**Rattus norvegicus RNA binding motif protein 28 (Rbm28) [D4A5K7]**

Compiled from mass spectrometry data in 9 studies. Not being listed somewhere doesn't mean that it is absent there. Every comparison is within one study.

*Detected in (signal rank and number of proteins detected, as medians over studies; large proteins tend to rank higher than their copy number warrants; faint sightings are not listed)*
- heart primordium	rank 1200 of 7200 (1 study)
- primitive heart tube	rank 1600 of 7100 (1 study)
- R28 cells	rank 1400 of 4200 (1 study)
- RCS cells	rank 1900 of 3400 (1 study)
- INS-1 cells	rank 2500 of 5000 (1 study)
- NR8383 cells	rank 3200 of 6000 (1 study)
- cardiomyocytes	rank 3400 of 5500 (1 study)
- bone marrow mesenchymal stromal cells	rank 4900 of 7300 (1 study)
- INS-1E cells	rank 5900 of 10000 (1 study)

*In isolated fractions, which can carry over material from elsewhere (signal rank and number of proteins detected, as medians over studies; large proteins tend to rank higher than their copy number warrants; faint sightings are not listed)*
- L6 myoblasts, membranes	rank 690 of 6200 (1 study)
- INS-1E cells, nucleus	rank 1800 of 9300 (1 study)

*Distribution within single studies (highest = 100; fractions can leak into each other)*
- fractions of INS-1E cells: nucleus 100, membranes 15, whole 11, cytoplasm 2

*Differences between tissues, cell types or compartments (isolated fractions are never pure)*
- nucleus vs total lysate [Rattus norvegicus INS-1E cells]: 8.8-fold higher (n=3)